MRPS21 (Uncharacterized protein) in Gallus gallus

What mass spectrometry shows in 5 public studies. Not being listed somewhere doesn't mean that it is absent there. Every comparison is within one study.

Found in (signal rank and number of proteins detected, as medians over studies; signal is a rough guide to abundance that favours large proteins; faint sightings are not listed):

chondrogenic micromass culture  #2400 of 5900 (1 study)
DT40 cells  #2700 of 5100 (2 studies, 2600 to 2800)
midbrain  #2900 of 5800 (1 study)

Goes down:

chondrogenic micromass cultures from chicken embryonic limb bud chondroprogenitor cells | day 15 vs day 1 of chondrogenic culture | 1.7-fold (n=3)
chondrogenic micromass cultures from chicken embryonic limb bud chondroprogenitor cells | day 6 vs day 1 of chondrogenic culture | 2.5-fold (n=3)

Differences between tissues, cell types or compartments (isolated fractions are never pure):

Gallus gallus embryo cells | migrasomes (trypsin) vs cell body | 2.2-fold higher (n=2)